**Rhodotorula toruloides RHTO_02698 (Aromatic-L-amino-acid decarboxylase) [M7WWI5]**

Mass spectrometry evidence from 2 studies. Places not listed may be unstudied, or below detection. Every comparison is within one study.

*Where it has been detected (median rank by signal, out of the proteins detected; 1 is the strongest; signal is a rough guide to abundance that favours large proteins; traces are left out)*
cultured cells; no. 1600 of 3000 (2 studies)

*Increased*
Rhodotorula toruloides cells grown on xylose in batch bioreactors | adapted strain with 20 mmol/L H2O2 (171 h) vs parental strain without H2O2 (168 h), both in late stationary phase | 1.9-fold (n=3)

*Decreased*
Rhodotorula toruloides cells grown on xylose in batch bioreactors | 120 h stationary phase vs 48 h exponential phase | 1.6-fold (n=3)
Rhodotorula toruloides cells grown on xylose in batch bioreactors | 168 h late stationary phase vs 48 h exponential phase | 1.6-fold (n=3)